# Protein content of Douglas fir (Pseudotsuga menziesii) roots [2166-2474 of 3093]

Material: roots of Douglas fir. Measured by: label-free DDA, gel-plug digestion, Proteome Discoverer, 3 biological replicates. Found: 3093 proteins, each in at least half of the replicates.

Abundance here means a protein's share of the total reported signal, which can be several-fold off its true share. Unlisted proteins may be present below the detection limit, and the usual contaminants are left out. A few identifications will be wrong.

pyridoxal biosynthesis protein PDX2 (PSME_00000113-RA): 33 ppm; short-chain type dehydrogenase/reductase (PSME_00001428-RA): 33 ppm; probable bifunctional methylthioribulose-1-phosphate dehydratase/enolase-phosphatase E1 1 (PSME_00004503-RA): 33 ppm, found in 2 of 3; stem-specific protein TSJT1-like (PSME_00027493-RA): 33 ppm; ferredoxin-dependent glutamate synthase, chloroplastic isoform X1 (PSME_00004228-RA): 33 ppm; importin subunit beta-1 (PSME_00023683-RA): 33 ppm; AP-2 complex subunit mu (PSME_00006707-RA): 33 ppm; esterase/lipase/thioesterase family protein (PSME_00056370-RA): 33 ppm; exocyst complex component EXO70A1 (PSME_00001632-RA): 33 ppm; peroxidase 31 (PSME_00019923-RA): 33 ppm; anthranilate synthase alpha subunit 2, chloroplastic isoform X2 (PSME_00000575-RA): 33 ppm; Zinc finger and BTB domain-containing protein 11 isoform 2, partial (PSME_00031767-RA): 33 ppm; PSME_00004352-RA: 33 ppm; YTH domain-containing family protein 2 (PSME_00014883-RA): 33 ppm; probable glutathione S-transferase (PSME_00039857-RA): 33 ppm; 4-coumarate--CoA ligase-like 7 (PSME_00006219-RA): 32 ppm; ERAD-associated E3 ubiquitin-protein ligase component HRD3A (PSME_00026655-RA): 32 ppm; ENOYL-ACP REDUCTASE 1 family protein (PSME_00003915-RA): 32 ppm; alpha-amylase-like (PSME_00011482-RA): 32 ppm; DEAD-box ATP-dependent RNA helicase 7 (PSME_00013820-RA): 32 ppm; protein arginine N-methyltransferase PRMT10 (PSME_00024357-RA): 32 ppm; phosphoribosylformylglycinamidine cyclo-ligase, chloroplastic/mitochondrial (PSME_00021145-RA): 32 ppm; Cell division cycle protein 48 (PSME_00027633-RA): 32 ppm; UDP-glycosyltransferase 86A1-like (PSME_00014836-RA): 32 ppm; 1-aminocyclopropane-1-carboxylate oxidase (PSME_00032751-RA): 32 ppm; eukaryotic translation initiation factor 3 subunit B-like (PSME_00023672-RA): 32 ppm, found in 2 of 3.
E3 ubiquitin-protein ligase RGLG1-like (PSME_00002049-RA): 32 ppm; protein MSP1-like (PSME_00002806-RA): 32 ppm; brefeldin A-inhibited guanine nucleotide-exchange protein 5 isoform X2 (PSME_00004672-RA): 32 ppm; NtPRp27-like protein precursor (PSME_00018462-RA): 31 ppm; quinolinate synthase, chloroplastic (PSME_00024750-RA): 31 ppm; subtilisin-like protease (PSME_00048388-RA): 31 ppm, found in 2 of 3; DNA replication licensing factor MCM7-like isoform X2 (PSME_00006615-RA): 31 ppm; glycerophosphodiester phosphodiesterase GDPDL6 (PSME_00005428-RA): 31 ppm; 4-coumarate--CoA ligase 2 (PSME_00015569-RA): 31 ppm; glutathione-s-transferase theta, gst, putative (PSME_00014377-RA): 31 ppm; hydroquinone glucosyltransferase-like (PSME_00056576-RA): 31 ppm; acidic leucine-rich nuclear phosphoprotein 32-related protein (PSME_00001595-RA): 31 ppm; protein LIGHT-DEPENDENT SHORT HYPOCOTYLS 4 (PSME_00040596-RA): 31 ppm; GDSL esterase/lipase At4g01130 isoform X1 (PSME_00049309-RA): 31 ppm; PSME_00026346-RA: 31 ppm; probable xyloglucan endotransglucosylase/hydrolase (PSME_00022622-RA): 31 ppm; E3 ubiquitin-protein ligase RING1-like (PSME_00026521-RA): 31 ppm; indole-3-glycerol phosphate synthase, chloroplastic (PSME_00022814-RA): 31 ppm; novel plant SNARE 11 (PSME_00020763-RA): 31 ppm; U-box domain-containing protein 4 (PSME_00003765-RA): 31 ppm; uninformative (PSME_00049835-RA): 31 ppm; alpha-L-fucosidase 2 (PSME_00011146-RA): 31 ppm; L-lactate dehydrogenase A-like (PSME_00051893-RA): 31 ppm; 4-alpha-glucanotransferase DPE2 isoform X2 (PSME_00013554-RA): 31 ppm; ribulose bisphosphate carboxylase/oxygenase activase, chloroplastic isoform X1 (PSME_00031611-RA): 31 ppm; putative oxidoreductase C1F5.03c (PSME_00000791-RA): 31 ppm.
AP-4 complex subunit mu, partial (PSME_00034743-RA): 30 ppm; microtubule-associated protein TORTIFOLIA1-like (PSME_00023621-RA): 30 ppm; fad oxidoreductase, putative (PSME_00045546-RA): 30 ppm; short-chain dehydrogenase reductase 2a (PSME_00033902-RA): 30 ppm; kinesin-13A-like (PSME_00014481-RA): 30 ppm; 4-hydroxy-tetrahydrodipicolinate synthase, chloroplastic-like (PSME_00018127-RA): 30 ppm; phosphoglucan phosphatase DSP4, amyloplastic (PSME_00015027-RA): 30 ppm; acid phosphatase survival protein SurE (PSME_00015567-RA): 30 ppm; beta-D-xylosidase 4 (PSME_00042060-RA): 30 ppm; coatomer subunit alpha-1 (PSME_00024193-RA): 30 ppm; (R)-mandelonitrile lyase-like isoform X1 (PSME_00028418-RA): 30 ppm, found in 2 of 3; dolichyl-diphosphooligosaccharide--protein glycosyltransferase subunit STT3B (PSME_00034634-RA): 30 ppm; putative receptor-like protein kinase At4g00960 (PSME_00037940-RA): 30 ppm; probable transaldolase (PSME_00001820-RA): 30 ppm; protein MATERNALLY EXPRESSED GENE 5-like (PSME_00027427-RA): 30 ppm, found in 2 of 3; glutathione S-transferase U17-like (PSME_00019978-RA): 30 ppm; protein DJ-1 homolog B (PSME_00037875-RA): 30 ppm; tubulin gamma-1 chain (PSME_00023616-RA): 30 ppm, found in 2 of 3; cell division control protein 48 homolog D (PSME_00025512-RA): 30 ppm; transcription elongation factor A protein 1-like (PSME_00002373-RA): 30 ppm; methylcrotonoyl-CoA carboxylase subunit alpha, mitochondrial-like (PSME_00006031-RA): 30 ppm; cell division control protein 48 homolog E-like (PSME_00020578-RA): 30 ppm, found in 2 of 3; putative proline--tRNA ligase C19C7.06 (PSME_00012693-RA): 30 ppm; UDP-glycosyltransferase 73C3-like (PSME_00046089-RA): 30 ppm; probable glutamyl endopeptidase, chloroplastic isoform X3 (PSME_00030482-RA): 30 ppm; ras GTPase-activating protein-binding protein 1 (PSME_00035817-RA): 30 ppm.
17.4 kDa class III heat shock protein (PSME_00055729-RA): 30 ppm; L-ascorbate peroxidase 3, peroxisomal (PSME_00025089-RA): 30 ppm, found in 2 of 3; DEAD-box ATP-dependent RNA helicase 37-like (PSME_00036706-RA): 30 ppm; ADP-glucose pyrophosphorylase family protein (PSME_00007503-RA): 29 ppm; phosphoglucan phosphatase LSF1, chloroplastic (PSME_00034246-RA): 29 ppm; rab proteins geranylgeranyltransferase component A 1 isoform X2 (PSME_00032161-RA): 29 ppm; DNA-damage-repair/toleration protein DRT111, chloroplastic (PSME_00016192-RA): 29 ppm; alcohol dehydrogenase 1 (PSME_00011205-RA): 29 ppm; probable xyloglucan endotransglucosylase/hydrolase protein B (PSME_00050096-RA): 29 ppm; UDP-glucose:glycoprotein glucosyltransferase-like (PSME_00003126-RA): 29 ppm; nascent polypeptide-associated complex subunit alpha-like protein 1 (PSME_00019388-RA): 29 ppm; stress-related protein-like (PSME_00024827-RA): 29 ppm; late embryogenesis abundant protein EMB564-like (PSME_00035361-RA): 29 ppm; nicastrin (PSME_00034549-RA): 29 ppm; PSME_00034789-RA: 29 ppm; universal stress protein A-like protein-like (PSME_00028954-RA): 29 ppm; plastocyanin-like domain protein (PSME_00047859-RA): 29 ppm; probable pectinesterase/pectinesterase inhibitor 51 (PSME_00008320-RA): 29 ppm; Isocitrate/isopropylmalate dehydrogenase family protein isoform 1 (PSME_00034384-RA): 29 ppm; heat shock protein 70 (PSME_00010930-RA): 29 ppm; multicopper oxidase LPR2-like (PSME_00019626-RA): 29 ppm; beta-fructofuranosidase, insoluble isoenzyme CWINV1 (PSME_00014359-RA): 29 ppm; tetrahydrocannabinolic acid synthase-like (PSME_00033063-RA): 29 ppm; E3 ubiquitin-protein ligase UPL3-like (PSME_00002631-RA): 29 ppm; feruloyl CoA ortho-hydroxylase 2-like (PSME_00054209-RA): 28 ppm; not_annotated (PSME_00055191-RA): 28 ppm.
RNA polymerase II transcriptional coactivator KELP (PSME_00000729-RA): 28 ppm; mRNA turnover protein 4 homolog (PSME_00025154-RA): 28 ppm; HMG1/2-like protein (PSME_00012287-RA): 28 ppm; aldo-keto reductase family 4 member C9 (PSME_00000148-RA): 28 ppm; DAG protein, chloroplastic (PSME_00017755-RA): 28 ppm; fatty acyl-CoA reductase 2-like isoform X2 (PSME_00013948-RA): 28 ppm; peroxidase 72-like (PSME_00036835-RA): 28 ppm; gamma tubulin (PSME_00023615-RA): 28 ppm; U3 small nucleolar RNA-associated protein 15 homolog (PSME_00018509-RA): 28 ppm; splicing factor U2AF-associated protein 2 isoform X1 (PSME_00018611-RA): 28 ppm; Calcium-dependent phosphotriesterase superfamily protein (PSME_00029654-RA): 28 ppm; protein SRG1 (PSME_00049884-RA): 28 ppm; probable galactinol--sucrose galactosyltransferase 2 (PSME_00005581-RA): 28 ppm; tyrosyl-DNA phosphodiesterase 2-like isoformX1 (PSME_00029523-RA): 28 ppm; protein RALF-like 33 (PSME_00037335-RA): 28 ppm; extensin-2-like (PSME_00027058-RA): 28 ppm; PSME_00017103-RA: 28 ppm; heat shock 70 kDa protein 14-like (PSME_00006659-RA): 28 ppm; not_annotated (PSME_00010379-RA): 28 ppm; sucrose synthase 3-like (PSME_00003878-RA): 28 ppm; glycine-rich cell wall structural protein-like (PSME_00035901-RA): 28 ppm; oleoyl-acyl carrier protein thioesterase, chloroplastic (PSME_00018254-RA): 28 ppm; glutamate decarboxylase 1 (PSME_00000104-RA): 28 ppm; acetyl-CoA carboxylase beta subunit (chloroplast) (PSME_00056127-RA): 28 ppm; tRNA (cytosine(34)-C(5))-methyltransferase (PSME_00029503-RA): 28 ppm; vacuolar protein sorting-associated protein 26B (PSME_00028297-RA): 28 ppm.
2-alkenal reductase (NADP(+)-dependent)-like (PSME_00042587-RA): 28 ppm; probable alpha-galactosidase (PSME_00017190-RA): 28 ppm; guanylate-binding protein 5 (PSME_00020212-RA): 27 ppm, found in 2 of 3; protein RRP45A (PSME_00000128-RA): 27 ppm; 14-3-3-like protein GF14 iota (PSME_00011419-RA): 27 ppm, found in 2 of 3; UDP-N-acetylglucosamine diphosphorylase 1 (PSME_00004443-RA): 27 ppm; peroxidase 5-like (PSME_00004394-RA): 27 ppm, found in 2 of 3; dipeptidyl-peptidase 5-like (PSME_00025376-RA): 27 ppm; 3-deoxy-manno-octulosonate cytidylyltransferase, mitochondrial-like (PSME_00017292-RA): 27 ppm; not_annotated (PSME_00044461-RA): 27 ppm; Fatty acid hydroxylase superfamily isoform 2 (PSME_00000628-RA): 27 ppm; protein-tyrosine-phosphatase IBR5 (PSME_00034625-RA): 27 ppm; glyceraldehyde-3-phosphate dehydrogenase B, chloroplastic-like (PSME_00040755-RA): 27 ppm; DUF674 family protein (PSME_00030921-RA): 27 ppm, found in 2 of 3; DNA replication licensing factor MCM6 (PSME_00014613-RA): 27 ppm; GDSL esterase/lipase CPRD49 (PSME_00002298-RA): 27 ppm; serine/threonine-protein phosphatase BSL1 homolog isoform X2 (PSME_00014408-RA): 27 ppm; not_annotated (PSME_00045455-RA): 27 ppm; 4-diphosphocytidyl-2-C-methyl-D-erythritol kinase, chloroplastic/chromoplastic-like (PSME_00015789-RA): 27 ppm; histidinol dehydrogenase, chloroplastic isoform X1 (PSME_00007504-RA): 27 ppm, found in 2 of 3; alcohol dehydrogenase-like (PSME_00022496-RA): 27 ppm; 60S ribosomal protein L13a-4 (PSME_00002229-RA): 27 ppm; beta-galactosidase 8 (PSME_00008387-RA): 27 ppm; ABC transporter F family member 3 (PSME_00003972-RA): 27 ppm; Hematological and neurological expressed 1-like protein (PSME_00000876-RA): 27 ppm; FAS-associated factor 2 (PSME_00042934-RA): 27 ppm.
Uncharacterized protein isoform 1 (PSME_00044482-RA): 27 ppm; aldose 1-epimerase (PSME_00032898-RA): 27 ppm; not_annotated (PSME_00005711-RA): 27 ppm; acetylglutamate kinase, chloroplastic-like (PSME_00019499-RA): 27 ppm; acyl-coenzyme A oxidase 4, peroxisomal (PSME_00006706-RA): 27 ppm; neutral alpha-glucosidase C-like (PSME_00032385-RA): 27 ppm; serine carboxypeptidase-like 27 (PSME_00036525-RA): 27 ppm; mannosyl-oligosaccharide 1,2-alpha-mannosidase MNS1 isoform X1 (PSME_00004036-RA): 27 ppm; probable inactive purple acid phosphatase 2 (PSME_00005297-RA): 27 ppm; protein LSM12 homolog A-like (PSME_00044760-RA): 27 ppm; embryo-specific protein (PSME_00031047-RA): 27 ppm; LOW QUALITY PROTEIN: transcription initiation factor IIF subunit alpha-like (PSME_00039652-RA): 27 ppm; LOW QUALITY PROTEIN: GMP synthase (PSME_00018749-RA): 27 ppm; phosphoenolpyruvate carboxykinase (PSME_00002358-RA): 26 ppm; CCR4-NOT transcription complex subunit 1-like isoform X3 (PSME_00032499-RA): 26 ppm; amidophosphoribosyltransferase, chloroplastic-like (PSME_00009858-RA): 26 ppm; serine racemase (PSME_00017673-RA): 26 ppm; beta-amylase 1, chloroplastic (PSME_00055970-RA): 26 ppm; PSME_00019030-RA: 26 ppm; Multimeric translocon complex in the outer envelope membrane 132 (PSME_00045632-RA): 26 ppm; nucleolar protein 16 (PSME_00020959-RA): 26 ppm; Eukaryotic aspartyl protease family protein, putative isoform 1 (PSME_00014939-RA): 26 ppm; pyruvate decarboxylase 2 (PSME_00029234-RA): 26 ppm; SUMO-activating enzyme subunit 2 (PSME_00023645-RA): 26 ppm; desumoylating isopeptidase 1 (PSME_00049307-RA): 26 ppm; flap endonuclease-1, putative (PSME_00010698-RA): 26 ppm.
phosphopantothenate--cysteine ligase 2 (PSME_00047615-RA): 26 ppm; non-specific phospholipase C1 (PSME_00049467-RA): 26 ppm; methyl-CpG-binding domain-containing protein 11-like (PSME_00052601-RA): 26 ppm, found in 2 of 3; superoxide dismutase (PSME_00032181-RA): 26 ppm, found in 2 of 3; GDP-mannose 3,5-epimerase 2 (PSME_00043806-RA): 26 ppm; probable polyamine oxidase 5 (PSME_00048731-RA): 26 ppm; pectinesterase (PSME_00043968-RA): 26 ppm; outer envelope protein 64, mitochondrial (PSME_00011739-RA): 26 ppm; piriformospora indica-insensitive protein 2 (PSME_00043205-RA): 26 ppm; probable apyrase 2 isoform X2 (PSME_00046404-RA): 26 ppm; Nuclear transport factor 2 family protein, putative (PSME_00010666-RA): 26 ppm; alcohol dehydrogenase, putative (PSME_00019890-RA): 25 ppm; IST1-like protein (PSME_00018706-RA): 25 ppm; branched-chain amino acid aminotransferase, putative (PSME_00014205-RA): 25 ppm; protein TIC 22, chloroplastic (PSME_00018022-RA): 25 ppm; jasmonate O-methyltransferase-like (PSME_00040644-RA): 25 ppm; probable linoleate 9S-lipoxygenase 5 isoform X1 (PSME_00006851-RA): 25 ppm; 17.1 kDa class II heat shock protein (PSME_00005055-RA): 25 ppm, found in 2 of 3; translation initiation factor IF-2, chloroplastic isoform X1 (PSME_00013306-RA): 25 ppm; WD repeat-containing protein 43-like (PSME_00000424-RA): 25 ppm; heterogeneous nuclear ribonucleoprotein 1 (PSME_00006609-RA): 25 ppm; transmembrane emp24 domain-containing protein p24delta9 (PSME_00012704-RA): 25 ppm; uncharacterized acetyltransferase At3g50280-like (PSME_00025131-RA): 25 ppm; replication factor C subunit 2 (PSME_00009817-RA): 25 ppm; LOW QUALITY PROTEIN: lysine-specific histone demethylase 1 homolog 3 (PSME_00032339-RA): 25 ppm; lipase-like PAD4 (PSME_00039391-RA): 25 ppm.
GRF1-interacting factor 1-like isoform X1 (PSME_00005904-RA): 25 ppm; zinc finger protein 622 isoform X1 (PSME_00018130-RA): 25 ppm; probable aquaporin PIP2-8 (PSME_00037366-RA): 25 ppm; thymidylate kinase isoform X2 (PSME_00042852-RA): 25 ppm; Delta(3,5)-Delta(2,4)-dienoyl-CoA isomerase (PSME_00047495-RA): 25 ppm; ketol-acid reductoisomerase, chloroplast precursor, putative (PSME_00027399-RA): 25 ppm; endoglucanase 3-like isoform X1 (PSME_00013360-RA): 24 ppm; histidine--tRNA ligase (PSME_00008417-RA): 24 ppm; putative methyltransferase DDB_G0268948 (PSME_00021754-RA): 24 ppm; CCR4-NOT transcription complex subunit 1-like (PSME_00003289-RA): 24 ppm; NADH-ubiquinone oxidoreductase 20.9 kDa subunit (PSME_00003658-RA): 24 ppm; coatomer subunit beta'-2 (PSME_00015327-RA): 24 ppm; probable signal peptidase complex subunit 2 (PSME_00028919-RA): 24 ppm; DEAD-box ATP-dependent RNA helicase 20 (PSME_00010814-RA): 24 ppm; DNA-directed RNA polymerases II and V subunit 8A-like (PSME_00036384-RA): 24 ppm; PSME_00023931-RA: 24 ppm; thioredoxin reductase NTRB-like (PSME_00018648-RA): 24 ppm, found in 2 of 3; YTH domain-containing family protein 2 (PSME_00011787-RA): 24 ppm; 60S ribosomal protein L15-1 (PSME_00051690-RA): 24 ppm, found in 2 of 3; thioredoxin reductase NTRC (PSME_00045010-RA): 24 ppm, found in 2 of 3; Fe superoxide dismutase 2 isoform 2, partial (PSME_00035744-RA): 24 ppm; UDP-glycosyltransferase 74E1 (PSME_00055291-RA): 24 ppm; Asparagine synthetase 3 isoform 3 (PSME_00005603-RA): 24 ppm; peroxisomal primary amine oxidase (PSME_00027585-RA): 24 ppm; NHP2-like protein 1 isoform X2 (PSME_00011022-RA): 24 ppm; serine hydroxymethyltransferase 4-like (PSME_00050131-RA): 24 ppm.
methionyl-tRNA synthetase (PSME_00020696-RA): 24 ppm; 50S ribosomal protein HLP, mitochondrial (PSME_00037658-RA): 24 ppm; low-temperature-induced 65 kDa protein-like (PSME_00049260-RA): 24 ppm; zinc finger CCCH domain-containing protein 8-like isoform X1 (PSME_00003891-RA): 24 ppm; synaptotagmin-2 (PSME_00045104-RA): 24 ppm; U-box domain-containing protein 30 (PSME_00023597-RA): 23 ppm; coatomer subunit epsilon-1 (PSME_00035517-RA): 23 ppm; bifunctional epoxide hydrolase 2 (PSME_00007495-RA): 23 ppm; 2-oxoglutarate-iron(II)-dependent oxygenase (PSME_00046448-RA): 23 ppm, found in 2 of 3; glucan endo-1,3-beta-glucosidase 3 isoform X2 (PSME_00027043-RA): 23 ppm; GEM-like protein 5 (PSME_00024379-RA): 23 ppm, found in 2 of 3; mucin-19-like isoform X2 (PSME_00024263-RA): 23 ppm; polypyrimidine tract-binding protein homolog 3 isoform X1 (PSME_00004056-RA): 23 ppm; naringenin,2-oxoglutarate 3-dioxygenase-like (PSME_00051999-RA): 23 ppm, found in 2 of 3; protein transport protein SEC23 (PSME_00001066-RA): 23 ppm; glutathione S-transferase F10-like (PSME_00039272-RA): 23 ppm, found in 2 of 3; alanine aminotransferase 2 (PSME_00001931-RA): 23 ppm; DNA damage-binding protein 1 (PSME_00002123-RA): 23 ppm; alpha-galactosidase/alpha-n-acetylgalactosaminidase, putative (PSME_00017189-RA): 23 ppm; PSME_00007060-RA: 23 ppm; protein transport protein Sec24-like At3g07100 (PSME_00010258-RA): 23 ppm; transmembrane 9 superfamily member 7 (PSME_00007345-RA): 23 ppm, found in 2 of 3; probable protein arginine N-methyltransferase 3 (PSME_00019910-RA): 23 ppm; short-chain type dehydrogenase/reductase-like (PSME_00001426-RA): 23 ppm; glyoxylate/succinic semialdehyde reductase 1 (PSME_00047769-RA): 23 ppm; LOW QUALITY PROTEIN: protein FAM184A (PSME_00004525-RA): 23 ppm.
germin-like protein subfamily 1 member 1 (PSME_00052358-RA): 23 ppm; flap endonuclease 1 (PSME_00010697-RA): 23 ppm; farnesyl pyrophosphate synthase 1-like (PSME_00038701-RA): 23 ppm; Xyloglucan endotransglucosylase/hydrolase protein A precursor, putative (PSME_00000657-RA): 22 ppm; aldehyde dehydrogenase family 2 member C4 (PSME_00034672-RA): 22 ppm, found in 2 of 3; phenazine biosynthesis-like domain-containing protein 2 isoform X2 (PSME_00020553-RA): 22 ppm; ATP binding protein, putative (PSME_00005192-RA): 22 ppm; 14-3-3-like protein GF14 iota isoform X2 (PSME_00005676-RA): 22 ppm; Stearoy-ACP desaturase (PSME_00019961-RA): 22 ppm; PSME_00018393-RA: 22 ppm; expansin-B16-like (PSME_00019788-RA): 22 ppm; uninformative (PSME_00007098-RA): 22 ppm; glycine-rich RNA-binding protein 3, mitochondrial-like (PSME_00048381-RA): 22 ppm; UDP-glycosyltransferase 86A1 (PSME_00014988-RA): 22 ppm, found in 2 of 3; lysosomal alpha-mannosidase-like isoform 1 (PSME_00000627-RA): 22 ppm; mannose-1-phosphate guanylyltransferase 1 (PSME_00049017-RA): 22 ppm; dnaJ homolog subfamily B member 13-like (PSME_00036347-RA): 22 ppm; eukaryotic translation initiation factor 2 subunit 3-like (PSME_00036143-RA): 22 ppm; 11-beta-hydroxysteroid dehydrogenase 1B (PSME_00004339-RA): 22 ppm; DPP6 N-terminal domain-like protein (PSME_00042913-RA): 22 ppm; tRNA-dihydrouridine(47) synthase (PSME_00017110-RA): 22 ppm; nucleolar phosphoprotein, putative (PSME_00019347-RA): 22 ppm; 14-3-3 protein 4 (PSME_00047487-RA): 22 ppm; zeatin O-glucosyltransferase-like (PSME_00013514-RA): 22 ppm; Tetratricopeptide repeat protein 1 (PSME_00037712-RA): 22 ppm; folic acid synthesis protein fol1-like isoform X3 (PSME_00029555-RA): 22 ppm.
metacaspase-9-like (PSME_00022548-RA): 22 ppm; peroxisomal (S)-2-hydroxy-acid oxidase GLO4-like (PSME_00028970-RA): 22 ppm; disease resistance response protein 206 (PSME_00026047-RA): 21 ppm; PSME_00002424-RA: 21 ppm; adenosine kinase 2 (PSME_00024161-RA): 21 ppm; CTP synthase-like isoform X2 (PSME_00001960-RA): 21 ppm; proline-rich receptor-like protein kinase PERK2 (PSME_00008761-RA): 21 ppm; Late embryogenesis abundant protein-related / LEA protein-related, putative (PSME_00054207-RA): 21 ppm; serine carboxypeptidase-like (PSME_00023459-RA): 21 ppm; granule-bound starch synthase 2, chloroplastic/amyloplastic (PSME_00038848-RA): 21 ppm; hyoscyamine 6-dioxygenase-like (PSME_00047660-RA): 21 ppm; DEAD-box ATP-dependent RNA helicase 8 (PSME_00019301-RA): 21 ppm, found in 2 of 3; probable transcription factor PosF21 (PSME_00049459-RA): 21 ppm, found in 2 of 3; uncharacterized Rho GTPase-activating protein At5g61530 isoform X2 (PSME_00011313-RA): 21 ppm; probable histone H2A.3-like isoform 1 (PSME_00050693-RA): 21 ppm; senescence-associated carboxylesterase 101 (PSME_00031144-RA): 21 ppm; translocase of chloroplast 120, chloroplastic-like isoform X1 (PSME_00056175-RA): 21 ppm; probable eukaryotic translation initiation factor 5-1 (PSME_00000943-RA): 21 ppm; UPF0678 fatty acid-binding protein-like protein At1g79260 (PSME_00042722-RA): 21 ppm; aconitate hydratase, cytoplasmic (PSME_00019346-RA): 21 ppm; syntaxin-61-like isoform X4 (PSME_00020918-RA): 21 ppm; jasmonate O-methyltransferase-like (PSME_00018905-RA): 21 ppm, found in 2 of 3; arsenite efflux protein-like protein (PSME_00004899-RA): 21 ppm.